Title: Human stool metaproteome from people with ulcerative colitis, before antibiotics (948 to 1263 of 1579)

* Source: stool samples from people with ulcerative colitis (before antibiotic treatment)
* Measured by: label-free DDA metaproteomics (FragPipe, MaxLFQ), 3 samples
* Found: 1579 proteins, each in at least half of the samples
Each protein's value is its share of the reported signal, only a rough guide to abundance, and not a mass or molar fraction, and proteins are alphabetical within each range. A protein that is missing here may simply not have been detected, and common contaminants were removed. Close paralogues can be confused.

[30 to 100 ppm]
ADAM10 (Disintegrin and metalloproteinase domain-containing protein 10); ANXA1 (Annexin A1); ANXA11 (Annexin A11); ARF4 (ADP-ribosylation factor 4); ATP1B1 (Sodium/potassium-transporting ATPase subunit beta-1); ATRN (Attractin); C1QB (Complement C1q subcomponent subunit B); C1QC (Complement C1q subcomponent subunit C); C8A (Complement component C8 alpha chain); CA1 (Carbonic anhydrase 1); CAPN1 (Calpain-1 catalytic subunit); CDHR5 (Cadherin-related family member 5); CFH (Complement factor H); CKM (Creatine kinase M-type); CKMT1A (Creatine kinase U-type, mitochondrial); CPO (Carboxypeptidase O); CPOX (Oxygen-dependent coproporphyrinogen-III oxidase, mitochondrial); CYCS (Cytochrome c); DCXR (L-xylulose reductase); ETHE1 (Persulfide dioxygenase ETHE1, mitochondrial); GC (Vitamin D-binding protein); GGH (Gamma-glutamyl hydrolase); H2BC11 (Histone H2B type 1-J); HLA-DMB (HLA class II histocompatibility antigen, DM beta chain); IGKV1-17 (Immunoglobulin kappa variable 1-17); IGKV1-8 (Immunoglobulin kappa variable 1-8); IGLV3-19 (Immunoglobulin lambda variable 3-19); ITGB1 (Integrin beta-1); LAP3 (Cytosol aminopeptidase); MAN2B1 (Lysosomal alpha-mannosidase).
MGYG000000017_01085 (30S ribosomal protein S1); MGYG000000623_00269 (Chaperone protein DnaK); MGYG000002304_02459 (Deoxyribose-phosphate aldolase); MGYG000003168_01410 (Dihydroorotase); MGYG000004445_00083 (Reverse rubrerythrin-1); MGYG000004814_00832 (50S ribosomal protein L7/L12); MGYG000004879_01639 (O-acetylserine sulfhydrylase); MGYG000005256_02151 (Xylulose kinase); MGYG000005374_00770 (Meso-diaminopimelate D-dehydrogenase); MGYG000005444_00648 (Formate acetyltransferase); MGYG000005758_01249 (Triosephosphate isomerase); MGYG000005778_01488 (Phosphoglycerate kinase); MGYG000007086_01762 (hypothetical protein); MGYG000007183_00330 (L-lactate dehydrogenase P); MGYG000007578_00992 (N-acetylneuraminate lyase); MGYG000007966_00646 (3D-(3,5/4)-trihydroxycyclohexane-1,2-dione hydrolase); MGYG000007971_01607 (Bacterial non-heme ferritin); MGYG000008081_00628 (4-hydroxy-tetrahydrodipicolinate synthase); MGYG000008419_01342 (hypothetical protein); MGYG000008942_01518 (5-dehydro-2-deoxygluconokinase); MGYG000009213_00947 (Acetate kinase); MGYG000009501_00676 (Chaperone protein DnaK); MGYG000009567_00405 (Enolase); MGYG000009999_02719 (2-oxoglutarate oxidoreductase subunit KorA); MGYG000010284_00279 (Branched-chain-amino-acid aminotransferase 2); MGYG000010315_00054 (Polyribonucleotide nucleotidyltransferase); MGYG000010392_00163 (hypothetical protein); MGYG000010398_01254 (Uracil phosphoribosyltransferase); MGYG000010714_01371 (Polyribonucleotide nucleotidyltransferase); MGYG000010832_01881 (transaldolase).
MGYG000010895_00309 (Xylulose-5-phosphate/fructose-6-phosphate phosphoketolase); MGYG000011895_00455 (Inosine-5'-monophosphate dehydrogenase); MGYG000012175_01124 (Phosphoribosylaminoimidazole-succinocarboxamide synthase); MGYG000012232_01901 (Phosphoribosylaminoimidazole-succinocarboxamide synthase); MGYG000012470_00352 (Deoxyribose-phosphate aldolase); MGYG000013396_01514 (Shikimate dehydrogenase (NADP(+))); MGYG000014596_00990 (Cyclodextrin-binding protein); MGYG000014645_01401 (GMP synthase [glutamine-hydrolyzing]); MGYG000014854_00285 (2-dehydro-3-deoxygluconokinase); MGYG000014960_01242 (Glutamine synthetase); MGYG000015071_03086 (Aldose 1-epimerase); MGYG000015222_01515 (Iron-regulated protein A); MGYG000016000_01681 (Aspartate aminotransferase); MGYG000016258_00017 (hypothetical protein); MGYG000016693_00948 (hypothetical protein); MGYG000016812_02115 (hypothetical protein); MGYG000018705_00784 (Pyruvate, phosphate dikinase); MGYG000018916_01750 (hypothetical protein); MGYG000019578_00077 (hypothetical protein); MGYG000019765_01038 (Fructosamine deglycase FrlB); MGYG000020511_00990 (Single-stranded DNA-binding protein); MGYG000020954_00835 (Elongation factor Tu); MGYG000020972_02037 (hypothetical protein); MGYG000022816_01476 (Acetyl-CoA acetyltransferase); MGYG000024206_00692 (putative protein); MGYG000024517_00900 (Elongation factor G); MGYG000024822_02692 (hypothetical protein); MGYG000024859_01573 (Fructose-bisphosphate aldolase); MGYG000025008_01119 (Fructoselysine 3-epimerase); MGYG000025271_01043 (Enolase).
MGYG000025911_00154 (Aspartate carbamoyltransferase); MGYG000025936_02599 (Putative xanthine dehydrogenase molybdenum-binding subunit XdhA); MGYG000026241_00129 (hypothetical protein); MGYG000027510_02240 (Bifunctional purine biosynthesis protein PurH); MGYG000028380_01820 (Aspartate carbamoyltransferase); MGYG000029472_00568 (hypothetical protein); MGYG000029510_01375 (Phosphate acetyltransferase); MGYG000031360_01871 (Acyl-CoA dehydrogenase, short-chain specific); MGYG000031571_01326 (Amino-acid carrier protein AlsT); MGYG000031734_02782 (Bacterial non-heme ferritin); MGYG000032848_00996 (hypothetical protein); MGYG000033407_00318 (2,3-bisphosphoglycerate-independent phosphoglycerate mutase); MGYG000033554_01388 (50S ribosomal protein L5); MGYG000033787_00607 (PTS system glucose-specific EIIA component); MGYG000033950_00392 (Antigen TpF1); MGYG000035037_00238 (Glycogen phosphorylase); MGYG000035400_01777 (Butanoate coenzyme A-transferase); MGYG000035985_01700 (D-galactose-binding periplasmic protein); MGYG000036557_00599 (Pyrrolidone-carboxylate peptidase); MGYG000037149_00585 (2-amino-4-deoxychorismate dehydrogenase); MGYG000038544_00185 (Lactose-binding protein); MGYG000039309_03275 (Threonine--tRNA ligase); MGYG000039371_00255 (Threonine--tRNA ligase 1); MGYG000040487_00761 (hypothetical protein); MGYG000040615_03518 (Proline racemase); MGYG000042748_00775 (Aspartate-semialdehyde dehydrogenase); MGYG000042769_01746 (ATP-dependent Clp protease proteolytic subunit); MGYG000043525_01794 (Triosephosphate isomerase); MGYG000044144_01121 (hypothetical protein); MGYG000044794_01037 (Polyribonucleotide nucleotidyltransferase).
MGYG000045740_01539 (Acetate kinase); MGYG000045980_01532 (UDP-N-acetylmuramoylalanine--D-glutamate ligase); MGYG000046097_01613 (Glutamine synthetase); MGYG000047350_00503 (hypothetical protein); MGYG000048545_01122 (hypothetical protein); MGYG000049557_01076 (Propionyl-CoA carboxylase beta chain); MGYG000050671_00223 (Beta-galactosidase); MGYG000051423_00928 (Aspartate-semialdehyde dehydrogenase 2); MGYG000052387_00825 (Orotate phosphoribosyltransferase); MGYG000054146_00191 (UDP-glucose 4-epimerase); MGYG000055414_02588 (Shikimate dehydrogenase (NADP(+))); MGYG000071875_00118 (Orotidine 5'-phosphate decarboxylase); MGYG000074009_00162 (Chaperone protein DnaK); MGYG000075057_00097 (Phosphoserine aminotransferase); MGYG000075487_00414 (Oligo-1,6-glucosidase); MGYG000076377_01128 (Elongation factor Ts); MGYG000076781_00827 (Fructose-bisphosphate aldolase); MGYG000078398_01737 (hypothetical protein); MGYG000078797_00867 (Acyl-CoA dehydrogenase, short-chain specific); MGYG000078812_01214 (Oligopeptide-binding protein OppA); MGYG000078938_01224 (Elongation factor G); MGYG000079401_02009 (Bifunctional purine biosynthesis protein PurH); MGYG000079540_01103 (TelA-like protein); MGYG000080535_01144 (Trehalose import ATP-binding protein SugC); MGYG000081060_00172 (Glutamine synthetase); MGYG000083162_00252 (L-arabinose isomerase); MGYG000088297_00423 (DNA-directed RNA polymerase subunit beta); MGYG000088795_01172 (Elongation factor Ts); MGYG000088818_00253 (hypothetical protein); MGYG000090772_01418 (Phosphoribosylamine--glycine ligase).
MGYG000091408_01226 (Cysteine synthase); MGYG000094633_00970 (Choline trimethylamine-lyase); MGYG000095266_00154 (hypothetical protein); MGYG000096418_00211 (hypothetical protein); MGYG000096485_01132 (Isoleucine--tRNA ligase); MGYG000098895_00874 (D-galactose-binding periplasmic protein); MGYG000100013_01004 (Fructose-bisphosphate aldolase); MGYG000101093_01407 (Glyceraldehyde-3-phosphate dehydrogenase); MGYG000102749_02098 (hypothetical protein); MGYG000105201_01208 (Fructose-bisphosphate aldolase); MGYG000106219_00312 (Formate acetyltransferase); MGYG000106925_02004 (Beta-galactosidase); MGYG000107079_01026 (hypothetical protein); MGYG000108577_00754 (Leu/Ile/Val-binding protein); MGYG000108968_01247 (hypothetical protein); MGYG000110139_02260 (hypothetical protein); MGYG000110784_01373 (Maltodextrin phosphorylase); MGYG000111685_01782 (TonB-dependent receptor SusC); MGYG000111886_01593 (Enolase); MGYG000112444_01583 (60 kDa chaperonin); MGYG000112599_00168 (Formate acetyltransferase); MGYG000113768_01949 (Glutamine-binding periplasmic protein); MGYG000115431_02334 (hypothetical protein); MGYG000117642_00809 (hypothetical protein); MGYG000117730_01231 (L-fucose isomerase); MGYG000118911_02319 (Chaperone protein DnaK); MGYG000120128_00495 (hypothetical protein); MGYG000121765_01746 (Glucose-6-phosphate isomerase); MGYG000122682_00196 (transaldolase); MGYG000122891_00516 (hypothetical protein).
MGYG000123765_00515 (Dihydroanticapsin 7-dehydrogenase); MGYG000124267_00360 (Glycerol kinase); MGYG000125280_00106 (hypothetical protein); MGYG000125511_00291 (Bifunctional PGK/TIM); MGYG000127331_00927 (Glyceraldehyde-3-phosphate dehydrogenase); MGYG000129405_01274 (Phosphoglycerate kinase); MGYG000131498_00312 (NADP-specific glutamate dehydrogenase); MGYG000132713_00676 (4-hydroxybutyryl-CoA dehydratase/vinylacetyl-CoA-Delta-isomerase); MGYG000135209_01839 (Trehalose import ATP-binding protein SugC); MGYG000138261_00928 (Adenylosuccinate synthetase); MGYG000138817_00891 (Glutamine synthetase); MGYG000139943_00220 (hypothetical protein); MGYG000142687_00867 (Putative aminotransferase/MSMEI_6121); MGYG000144988_00467 (hypothetical protein); MGYG000146732_00402 (PTS system mannose-specific EIID component); MGYG000146794_01394 (Dipeptidase); MGYG000148157_01398 (Pyridoxal 5'-phosphate synthase subunit PdxS); MGYG000148757_01564 (Aspartate carbamoyltransferase catalytic subunit); MGYG000151307_02350 (Elongation factor G); MGYG000154737_00140 (Elongation factor G); MGYG000155027_00604 (Chaperone protein DnaK); MGYG000155924_01943 (Uronate isomerase); MGYG000155967_03776 (hypothetical protein); MGYG000156857_03225 (hypothetical protein); MGYG000158949_00022 (hypothetical protein); MGYG000159176_00535 (Methionine--tRNA ligase); MGYG000160706_01364 (DNA-directed RNA polymerase subunit beta'); MGYG000160747_00293 (Leucine-, isoleucine-, valine-, threonine-, and alanine-binding protein); MGYG000164531_01897 (hypothetical protein); MGYG000165223_01133 (Glucose-6-phosphate isomerase).
MGYG000167723_01510 (putative phosphotransferase enzyme IIB component); MGYG000168262_01025 (Acetylornithine aminotransferase); MGYG000168296_00676 (30S ribosomal protein S8); MGYG000169154_01462 (Formate acetyltransferase 1); MGYG000169436_02061 (Glutaconyl-CoA decarboxylase subunit alpha); MGYG000172207_02042 (Ornithine carbamoyltransferase); MGYG000173162_01002 (4-deoxy-L-threo-5-hexosulose-uronate ketol-isomerase); MGYG000177058_01195 (Pyruvate synthase); MGYG000177232_01035 (hypothetical protein); MGYG000178081_00329 (Aminopeptidase E); MGYG000178101_01354 (Phosphoserine aminotransferase); MGYG000179735_01463 (DNA-directed RNA polymerase subunit beta); MGYG000181664_01731 (Succinyl-diaminopimelate desuccinylase); MGYG000183191_01407 (NAD(P)-specific glutamate dehydrogenase); MGYG000185023_01028 (UDP-glucose 4-epimerase); MGYG000187373_01286 (Fructose-bisphosphate aldolase); MGYG000187594_01518 (Rubrerythrin-1); MGYG000189187_02451 (Bifunctional purine biosynthesis protein PurH); MGYG000190921_01479 (Ornithine carbamoyltransferase, catabolic); MGYG000190975_01579 (Arginine--tRNA ligase); MGYG000194020_03275 (hypothetical protein); MGYG000194291_01438 (Polyribonucleotide nucleotidyltransferase); MGYG000195606_01930 (hypothetical protein); MGYG000197706_01288 (4-deoxy-L-threo-5-hexosulose-uronate ketol-isomerase); MGYG000198086_00576 (Phosphoserine aminotransferase); MGYG000202125_00596 (Isoleucine--tRNA ligase); MGYG000202648_01232 (Phosphoglycerate kinase); MGYG000203187_01579 (Choline trimethylamine-lyase); MGYG000207920_00337 (L-arabinose isomerase); MGYG000210475_01164 (hypothetical protein).
MGYG000211768_00936 (50S ribosomal protein L2); MGYG000213014_01540 (Glutamine--tRNA ligase); MGYG000217090_00609 (DNA gyrase subunit A); MGYG000217664_00211 (2,3-bisphosphoglycerate-independent phosphoglycerate mutase); MGYG000220086_01292 (hypothetical protein); MGYG000220120_00336 (Cysteine desulfurase IscS); MGYG000224973_03431 (TonB-dependent receptor SusC); MGYG000226636_00542 (Elongation factor Tu); MGYG000227876_00807 (Pyruvate synthase); MGYG000229150_00129 (hypothetical protein); MGYG000230694_01373 (Dipeptide-binding protein DppE); MGYG000231708_01809 (Bifunctional protein FolD protein); MGYG000233318_00883 (Thiol-disulfide oxidoreductase ResA); MGYG000235895_00313 (hypothetical protein); MGYG000237386_01034 (hypothetical protein); MGYG000241490_00537 (hypothetical protein); MGYG000242681_01898 (Polyribonucleotide nucleotidyltransferase); MGYG000243384_00056 (Arginine deiminase); MGYG000243722_00708 (hypothetical protein); MGYG000243803_01830 (NAD-specific glutamate dehydrogenase); MGYG000244051_00873 (Succinate-semialdehyde dehydrogenase (acetylating)); MGYG000244261_01980 (hypothetical protein); MGYG000244329_01674 (Galactose-1-phosphate uridylyltransferase); MGYG000244902_01326 (Acetate kinase); MGYG000248041_01751 (3-hydroxybutyryl-CoA dehydrogenase); MGYG000250175_00395 (Inositol 2-dehydrogenase/D-chiro-inositol 3-dehydrogenase); MGYG000252896_01033 (UDP-N-acetylmuramoylalanine--D-glutamate ligase); MGYG000254569_02394 (Malate dehydrogenase); MGYG000256592_02087 (hypothetical protein); MGYG000257577_00115 (Methylmalonyl-CoA mutase large subunit).
MGYG000257798_01429 (hypothetical protein); MGYG000261176_00570 (Branched-chain-amino-acid aminotransferase); MGYG000263303_00387 (hypothetical protein); MGYG000263599_01922 (Imidazolonepropionase); MGYG000263889_01079 (Thioredoxin C-1); MGYG000267140_01306 (Triosephosphate isomerase); MGYG000268908_01151 (Toxin-antitoxin biofilm protein TabA); MGYG000268979_01626 (L-rhamnose isomerase); MGYG000270924_00664 (Bifunctional PGK/TIM); MGYG000273333_02952 (Ketol-acid reductoisomerase (NADP(+))); MGYG000273425_01542 (hypothetical protein); MGYG000274733_02180 (tRNA-specific 2-thiouridylase MnmA); MGYG000278003_02183 (hypothetical protein); MGYG000280041_00770 (Propanediol utilization protein PduA); MGYG000282901_00381 (Phosphate acetyltransferase); MGYG000284843_00275 (TonB-dependent receptor SusC); MGYG000286372_01924 (O-acetylserine sulfhydrylase); MGYG000287132_01419 (Polyribonucleotide nucleotidyltransferase); MGYG000289352_00401 (Neutral endopeptidase); MUC5AC (Mucin-5AC); MYH2 (Myosin-2); MYH8 (Myosin-8); MYL11 (Myosin regulatory light chain 11); NOS2 (Nitric oxide synthase, inducible); NPM1 (Nucleophosmin); NT5E (5'-nucleotidase); PDCD6 (Programmed cell death protein 6); PLG (Plasminogen); PRKCB (Protein kinase C beta type); PYGM (Glycogen phosphorylase, muscle form).
QPCT (Glutaminyl-peptide cyclotransferase); QSOX1 (Sulfhydryl oxidase 1); RNASET2 (Ribonuclease T2); SCARB2 (Lysosome membrane protein 2); SCP2 (Sterol carrier protein 2); SERPINA5 (Plasma serine protease inhibitor); SI (Sucrase-isomaltase, intestinal); SIAE (Sialate O-acetylesterase); SLC3A1 (Amino acid transporter heavy chain SLC3A1); SLC44A2 (Choline transporter-like protein 2); SMPDL3B (Acid sphingomyelinase-like phosphodiesterase 3b); SRI (Sorcin); SUB1 (Activated RNA polymerase II transcriptional coactivator p15); TMPRSS2 (Transmembrane protease serine 2); TNNI1 (Troponin I, slow skeletal muscle); VDAC1 (Non-selective voltage-gated ion channel VDAC1).